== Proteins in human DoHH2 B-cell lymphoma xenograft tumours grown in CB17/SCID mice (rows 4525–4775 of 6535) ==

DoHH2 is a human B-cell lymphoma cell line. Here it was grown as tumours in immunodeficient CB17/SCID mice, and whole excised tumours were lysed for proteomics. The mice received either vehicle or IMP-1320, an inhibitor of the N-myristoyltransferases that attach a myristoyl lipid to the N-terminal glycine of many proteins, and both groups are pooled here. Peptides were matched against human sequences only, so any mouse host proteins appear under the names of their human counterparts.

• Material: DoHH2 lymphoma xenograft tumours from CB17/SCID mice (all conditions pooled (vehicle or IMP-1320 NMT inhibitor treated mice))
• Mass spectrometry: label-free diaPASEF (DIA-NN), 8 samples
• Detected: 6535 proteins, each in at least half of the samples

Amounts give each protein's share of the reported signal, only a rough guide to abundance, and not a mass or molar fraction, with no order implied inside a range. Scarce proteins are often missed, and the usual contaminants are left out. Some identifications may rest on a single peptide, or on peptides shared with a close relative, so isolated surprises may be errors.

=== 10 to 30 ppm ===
• ABCD3, ATP-binding cassette sub-family D member 3 [P28288]
• ABHD5, 1-acylglycerol-3-phosphate O-acyltransferase ABHD5 [Q8WTS1]
• ADAT3, Probable inactive tRNA-specific adenosine deaminase-like protein 3 [Q96EY9]
• AKR1E2, 1,5-anhydro-D-fructose reductase [Q96JD6]
• AMMECR1, Nuclear protein AMMECR1 [Q9Y4X0]
• ANKRD28, Serine/threonine-protein phosphatase 6 regulatory ankyrin repeat subunit A [O15084]
• ANXA11, Annexin A11 [P50995]
• ARB2A, Cotranscriptional regulator ARB2A [Q8WUF8]
• ARHGAP30, Rho GTPase-activating protein 30 [Q7Z6I6]
• ARHGAP35, Rho GTPase-activating protein 35 [Q9NRY4]
• ARL6, ADP-ribosylation factor-like protein 6 [Q9H0F7]
• ARRDC1, Arrestin domain-containing protein 1 [Q8N5I2]
• ASPN, Asporin [Q9BXN1]
• ATG101, Autophagy-related protein 101 [Q9BSB4]
• ATG9A, Autophagy-related protein 9A [Q7Z3C6]
• ATL2, Atlastin-2 [Q8NHH9]
• ATL3, Atlastin-3 [Q6DD88]
• ATM, Serine-protein kinase ATM [Q13315]
• ATP13A1, Endoplasmic reticulum transmembrane helix translocase [Q9HD20]
• ATP6V0A2, V-type proton ATPase 116 kDa subunit a 2 [Q9Y487]
• BCAS3, BCAS3 microtubule associated cell migration factor [Q9H6U6]
• BCKDHB, 2-oxoisovalerate dehydrogenase subunit beta, mitochondrial [P21953]
• BCL11A, BCL11 transcription factor A [Q9H165]
• BCL7B, B-cell CLL/lymphoma 7 protein family member B [Q9BQE9]
• BMP2K, BMP-2-inducible protein kinase [Q9NSY1]
• BRI3BP, BRI3-binding protein [Q8WY22]
• BUB1, Mitotic checkpoint serine/threonine-protein kinase BUB1 [O43683]
• C2orf69, Mitochondrial protein C2orf69 [Q8N8R5]
• CCM2, Cerebral cavernous malformations 2 protein [Q9BSQ5]
• CD37, Leukocyte antigen CD37 [P11049]
• CD72, B-cell differentiation antigen CD72 [P21854]
• CEBPB, CCAAT/enhancer-binding protein beta [P17676]
• CENPV, Centromere protein V [Q7Z7K6]
• CFAP418, Cilia- and flagella-associated protein 418 [Q96NL8]
• CHD7, Chromodomain-helicase-DNA-binding protein 7 [Q9P2D1]
• CHMP6, Charged multivesicular body protein 6 [Q96FZ7]
• CLASP1, CLIP-associating protein 1 [Q7Z460]
• CMC4, Cx9C motif-containing protein 4 [P56277]
• CNOT10, CCR4-NOT transcription complex subunit 10 [Q9H9A5]
• COQ7, NADPH-dependent 3-demethoxyubiquinone 3-hydroxylase, mitochondrial [Q99807]
• COQ8A, Atypical kinase COQ8A, mitochondrial [Q8NI60]
• CROT, Peroxisomal carnitine O-octanoyltransferase [Q9UKG9]
• CTNNA1, Catenin alpha-1 [P35221]
• CTTNBP2NL, CTTNBP2 N-terminal-like protein [Q9P2B4]
• DCTD, Deoxycytidylate deaminase [P32321]
• DHRS7, Dehydrogenase/reductase SDR family member 7 [Q9Y394]
• DHX34, Probable ATP-dependent RNA helicase DHX34 [Q14147]
• DNAJC13, DnaJ homolog subfamily C member 13 [O75165]
• DOCK10, Dedicator of cytokinesis protein 10 [Q96BY6]
• DPM3, Dolichol-phosphate mannosyltransferase subunit 3 [Q9P2X0]
• DTNBP1, Dysbindin [Q96EV8]
• ECPAS, Proteasome adapter and scaffold protein ECM29 [Q5VYK3]
• EHBP1, EH domain-binding protein 1 [Q8NDI1]
• EIF4EBP2, Eukaryotic translation initiation factor 4E-binding protein 2 [Q13542]
• ENOSF1, Mitochondrial enolase superfamily member 1 [Q7L5Y1]
• ERBIN, Erbin [Q96RT1]
• ESF1, ESF1 homolog [Q9H501]
• EXOC8, Exocyst complex component 8 [Q8IYI6]
• F2, Prothrombin [P00734]
• FBXO21, F-box only protein 21 [O94952]
• FHL3, Four and a half LIM domains protein 3 [Q13643]
• FUNDC2, FUN14 domain-containing protein 2 [Q9BWH2]
• FYTTD1, UAP56-interacting factor [Q96QD9]
• GALNT2, Polypeptide N-acetylgalactosaminyltransferase 2 [Q10471]
• GAS7, Growth arrest-specific protein 7 [O60861]
• GEMIN2, Gem-associated protein 2 [O14893]
• GIPC1, PDZ domain-containing protein GIPC1 [O14908]
• GK/GK3, Glycerol kinase [P32189]
• GPCPD1, Glycerophosphocholine phosphodiesterase GPCPD1 [Q9NPB8]
• GPD2, Glycerol-3-phosphate dehydrogenase, mitochondrial [P43304]
• GTF2H3, General transcription factor IIH subunit 3 [Q13889]
• HGFAC, Hepatocyte growth factor activator serine protease [Q04756]
• HOXB4, Homeobox protein Hox-B4 [P17483]
• HPS4, BLOC-3 complex member HPS4 [Q9NQG7]
• HSDL1, Inactive hydroxysteroid dehydrogenase-like protein 1 [Q3SXM5]
• HSPA4L, Heat shock 70 kDa protein 4L [O95757]
• HUS1, Checkpoint protein HUS1 [O60921]
• IFIT3, Interferon-induced protein with tetratricopeptide repeats 3 [O14879]
• IPO11, Importin-11 [Q9UI26]
• JUNB, Transcription factor JunB [P17275]
• KDM1B, Lysine-specific histone demethylase 2 [Q8NB78]
• KDM2A, Lysine-specific demethylase 2A [Q9Y2K7]
• KNL1, Outer kinetochore KNL1 complex subunit KNL1 [Q8NG31]
• KXD1, KxDL motif-containing protein 1 [Q9BQD3]
• LAMB2, Laminin subunit beta-2 [P55268]
• LEMD3, Inner nuclear membrane protein Man1 [Q9Y2U8]
• LMO7, LIM domain only protein 7 [Q8WWI1]
• LNPK, Endoplasmic reticulum junction formation protein lunapark [Q9C0E8]
• LRR1, Leucine-rich repeat protein 1 [Q96L50]
• MAIP1, m-AAA protease-interacting protein 1, mitochondrial [Q8WWC4]
• MAN2C1, Alpha-mannosidase 2C1 [Q9NTJ4]
• MAP1B/MAP1A, Microtubule-associated protein 1B [P46821]
• MAP4K2, Mitogen-activated protein kinase kinase kinase kinase 2 [Q12851]
• MAPK7, Mitogen-activated protein kinase 7 [Q13164]
• MCRS1, Microspherule protein 1 [Q96EZ8]
• MDN1, Midasin [Q9NU22]
• MED25, Mediator of RNA polymerase II transcription subunit 25 [Q71SY5]
• MED8, Mediator of RNA polymerase II transcription subunit 8 [Q96G25]
• MGMT, Methylated-DNA--protein-cysteine methyltransferase [P16455]
• MIDEAS, Mitotic deacetylase-associated SANT domain protein [Q6PJG2]
• MKNK1, MAP kinase-interacting serine/threonine-protein kinase 1 [Q9BUB5]
• MMAA, Methylmalonic aciduria type A protein, mitochondrial [Q8IVH4]
• MPDU1, Mannose-P-dolichol utilization defect 1 protein [O75352]
• MRFAP1, MORF4 family-associated protein 1 [Q9Y605]
• MRPS12, Small ribosomal subunit protein uS12m [O15235]
• MRPS16, Small ribosomal subunit protein bS16m [Q9Y3D3]
• MTMR2, Phosphatidylinositol-3,5-bisphosphate 3-phosphatase MTMR2 [Q13614]
• MYCBP2, E3 ubiquitin-protein ligase MYCBP2 [O75592]
• MZT1, Mitotic-spindle organizing protein 1 [Q08AG7]
• NCAPD3, Condensin-2 complex subunit D3 [P42695]
• NCLN, BOS complex subunit NCLN [Q969V3]
• NDOR1, NADPH-dependent diflavin oxidoreductase 1 [Q9UHB4]
• NDRG1, Protein NDRG1 [Q92597]
• NDUFS4, NADH dehydrogenase [ubiquinone] iron-sulfur protein 4, mitochondrial [O43181]
• NEFL, Neurofilament light polypeptide [P07196]
• NOC2L, Nucleolar complex protein 2 homolog [Q9Y3T9]
• NOP53, Ribosome biogenesis protein NOP53 [Q9NZM5]
• NUBPL, Iron-sulfur cluster transfer protein NUBPL [Q8TB37]
• ORC2, Origin recognition complex subunit 2 [Q13416]
• OSBPL3, Oxysterol-binding protein-related protein 3 [Q9H4L5]
• PCTP, Phosphatidylcholine transfer protein [Q9UKL6]
• PCYOX1L, Prenylcysteine oxidase 1-like [Q8NBM8]
• PDIA5, Protein disulfide-isomerase A5 [Q14554]
• PHAF1, Phagosome assembly factor 1 [Q9BSU1]
• PHYKPL, 5-phosphohydroxy-L-lysine phospho-lyase [Q8IUZ5]
• PIAS1/PIAS2, E3 SUMO-protein ligase PIAS1 [O75925]
• PJA2, E3 ubiquitin-protein ligase Praja-2 [O43164]
• PLBD1, Phospholipase B-like 1 [Q6P4A8]
• POLR3B, DNA-directed RNA polymerase III subunit RPC2 [Q9NW08]
• POLR3D, DNA-directed RNA polymerase III subunit RPC4 [P05423]
• PPP2R5A, Serine/threonine-protein phosphatase 2A 56 kDa regulatory subunit alpha isoform [Q15172]
• PPP6R2, Serine/threonine-protein phosphatase 6 regulatory subunit 2 [O75170]
• PPT2, Lysosomal thioesterase PPT2 [Q9UMR5]
• PREB, Guanine nucleotide-exchange factor SEC12 [Q9HCU5]
• PRKD2, Serine/threonine-protein kinase D2 [Q9BZL6]
• PRORSD1P, Putative prolyl-tRNA synthetase associated domain-containing protein 1 [A6NEY8]
• PYROXD1, Pyridine nucleotide-disulfide oxidoreductase domain-containing protein 1 [Q8WU10]
• RAB12, Ras-related protein Rab-12 [Q6IQ22]
• RAB32/RAB29/RAB38, Ras-related protein Rab-32 [Q13637]
• RABGAP1/RABGAP1L, Rab GTPase-activating protein 1 [Q9Y3P9]
• RABGAP1L, Rab GTPase-activating protein 1-like [Q5R372]
• RBBP6, E3 ubiquitin-protein ligase RBBP6 [Q7Z6E9]
• RBMS1/RBMS3, RNA-binding motif, single-stranded-interacting protein 1 [P29558]
• RFX1, MHC class II regulatory factor RFX1 [P22670]
• RING1, E3 ubiquitin-protein ligase RING1 [Q06587]
• RPTOR, Regulatory-associated protein of mTOR [Q8N122]
• RRAS, Ras-related protein R-Ras [P10301]
• SCRN3, Secernin-3 [Q0VDG4]
• SCYL1, N-terminal kinase-like protein [Q96KG9]
• SDR39U1, Epimerase family protein SDR39U1 [Q9NRG7]
• SEC63, Translocation protein SEC63 homolog [Q9UGP8]
• SELENOI, Ethanolaminephosphotransferase 1 [Q9C0D9]
• SENP3, Sentrin-specific protease 3 [Q9H4L4]
• SETDB1, Histone-lysine N-methyltransferase SETDB1 [Q15047]
• SFSWAP, Splicing factor, suppressor of white-apricot homolog [Q12872]
• SH3BP5L, SH3 domain-binding protein 5-like [Q7L8J4]
• SHFL, Shiftless antiviral inhibitor of ribosomal frameshifting protein [Q9NUL5]
• SIK2, Serine/threonine-protein kinase SIK2 [Q9H0K1]
• SIN3B, Paired amphipathic helix protein Sin3b [O75182]
• SIT1, Signaling threshold-regulating transmembrane adapter 1 [Q9Y3P8]
• SIVA1, Apoptosis regulatory protein Siva [O15304]
• SLC27A1, Long-chain fatty acid transport protein 1 [Q6PCB7]
• SLC7A6OS, Probable RNA polymerase II nuclear localization protein SLC7A6OS [Q96CW6]
• SLU7, Pre-mRNA-splicing factor SLU7 [O95391]
• SMPDL3A, Cyclic GMP-AMP phosphodiesterase SMPDL3A [Q92484]
• SNX18, Sorting nexin-18 [Q96RF0]
• SRXN1, Sulfiredoxin-1 [Q9BYN0]
• STT3B, Dolichyl-diphosphooligosaccharide--protein glycosyltransferase subunit STT3B [Q8TCJ2]
• STX8, Syntaxin-8 [Q9UNK0]
• SUN2, SUN domain-containing protein 2 [Q9UH99]
• SVBP, Small vasohibin-binding protein [Q8N300]
• TAF8, Transcription initiation factor TFIID subunit 8 [Q7Z7C8]
• TAF9B, Transcription initiation factor TFIID subunit 9B [Q9HBM6]
• TAP1, Antigen peptide transporter 1 [Q03518]
• TBC1D23, TBC1 domain family member 23 [Q9NUY8]
• TBP, TATA-box-binding protein [P20226]
• TDRKH, Tudor and KH domain-containing protein [Q9Y2W6]
• TEFM, Transcription elongation factor, mitochondrial [Q96QE5]
• TEX10, Testis-expressed protein 10 [Q9NXF1]
• TFCP2, Alpha-globin transcription factor CP2 [Q12800]
• TJP1, Tight junction protein 1 [Q07157]
• TMA16, Translation machinery-associated protein 16 [Q96EY4]
• TMEM126A, Transmembrane protein 126A [Q9H061]
• TMEM243, Transmembrane protein 243 [Q9BU79]
• TMEM258, Dolichyl-diphosphooligosaccharide--protein glycosyltransferase subunit TMEM258 [P61165]
• TMX4, Thioredoxin-related transmembrane protein 4 [Q9H1E5]
• TNS1, Tensin-1 [Q9HBL0]
• TNXB, Tenascin-X [P22105]
• TRIM24, Transcription intermediary factor 1-alpha [O15164]
• TRIM5, Tripartite motif-containing protein 5 [Q9C035]
• TRIOBP, TRIO and F-actin-binding protein [Q9H2D6]
• TRIP11, Thyroid receptor-interacting protein 11 [Q15643]
• TRIP12, E3 ubiquitin-protein ligase TRIP12 [Q14669]
• TRIP4, Activating signal cointegrator 1 [Q15650]
• TSPYL2, Testis-specific Y-encoded-like protein 2 [Q9H2G4]
• TUBGCP4, Gamma-tubulin complex component 4 [Q9UGJ1]
• TXLNB, Beta-taxilin [Q8N3L3]
• UBE2F, NEDD8-conjugating enzyme UBE2F [Q969M7]
• UBE2Z, Ubiquitin-conjugating enzyme E2 Z [Q9H832]
• UQCC2, Ubiquinol-cytochrome c reductase complex assembly factor 2 [Q9BRT2]
• USP1, Ubiquitin carboxyl-terminal hydrolase 1 [O94782]
• USP28, Ubiquitin carboxyl-terminal hydrolase 28 [Q96RU2]
• USP3, Ubiquitin carboxyl-terminal hydrolase 3 [Q9Y6I4]
• USP37, Ubiquitin carboxyl-terminal hydrolase 37 [Q86T82]
• VPREB3, Pre-B lymphocyte protein 3 [Q9UKI3]
• VPS37C, Vacuolar protein sorting-associated protein 37C [A5D8V6]
• VPS72, Vacuolar protein sorting-associated protein 72 homolog [Q15906]
• VTI1A, Vesicle transport through interaction with t-SNAREs homolog 1A [Q96AJ9]
• WDR75, WD repeat-containing protein 75 [Q8IWA0]
• WDSUB1, WD repeat, SAM and U-box domain-containing protein 1 [Q8N9V3]
• ZMIZ2, Zinc finger MIZ domain-containing protein 2 [Q8NF64]
• ZMYM4, Zinc finger MYM-type protein 4 [Q5VZL5]
• ZNF609, Zinc finger protein 609 [O15014]

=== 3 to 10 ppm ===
• ALKBH8, tRNA (carboxymethyluridine(34)-5-O)-methyltransferase ALKBH8 [Q96BT7]
• BRAT1, Integrator complex assembly factor BRAT1 [Q6PJG6]
• CHKA, Choline kinase alpha [P35790]
• CKAP4, Cytoskeleton-associated protein 4 [Q07065]
• CLIC5, Chloride intracellular channel protein 5 [Q9NZA1]
• CYGB, Cytoglobin [Q8WWM9]
• DNAL1, Dynein axonemal light chain 1 [Q4LDG9]
• EMC1, ER membrane protein complex subunit 1 [Q8N766]
• FBLN1, Fibulin-1 [P23142]
• FBXL12, F-box/LRR-repeat protein 12 [Q9NXK8]
• FIZ1, Flt3-interacting zinc finger protein 1 [Q96SL8]
• FOCAD, Focadhesin [Q5VW36]
• FOXP1, Forkhead box protein P1 [Q9H334]
• GALM, Galactose mutarotase [Q96C23]
• GOLGA4, Golgin subfamily A member 4 [Q13439]
• GTDC1, tRNA-queuosine alpha-mannosyltransferase [Q4AE62]
• HSPBAP1, HSPB1-associated protein 1 [Q96EW2]
• LRCH1, Leucine-rich repeat and calponin homology domain-containing protein 1 [Q9Y2L9]
• LSM11, U7 snRNA-associated Sm-like protein LSm11 [P83369]
• MAN1A1, Mannosyl-oligosaccharide 1,2-alpha-mannosidase IA [P33908]
• MED7, Mediator of RNA polymerase II transcription subunit 7 [O43513]
• MPLKIP, M-phase-specific PLK1-interacting protein [Q8TAP9]
• MYBL2, Myb-related protein B [P10244]
• NOL11, Nucleolar protein 11 [Q9H8H0]
• NSA2, Ribosome biogenesis protein NSA2 homolog [O95478]
• ORC3, Origin recognition complex subunit 3 [Q9UBD5]
• PAK3, Serine/threonine-protein kinase PAK 3 [O75914]
• PINX1, PIN2/TERF1-interacting telomerase inhibitor 1 [Q96BK5]
• PUM3, Pumilio homolog 3 [Q15397]
• RIOK1, Serine/threonine-protein kinase RIO1 [Q9BRS2]
• SMIM12, Small integral membrane protein 12 [Q96EX1]
• SNRK, SNF-related serine/threonine-protein kinase [Q9NRH2]
• TBC1D1, TBC1 domain family member 1 [Q86TI0]
• TRIM11, E3 ubiquitin-protein ligase TRIM11 [Q96F44]
• TRPT1, tRNA 2'-phosphotransferase 1 [Q86TN4]
• UQCC1, Ubiquinol-cytochrome c reductase complex assembly factor 1 [Q9NVA1]
• VAV2, Guanine nucleotide exchange factor VAV2 [P52735]
• ZNF428, Zinc finger protein 428 [Q96B54]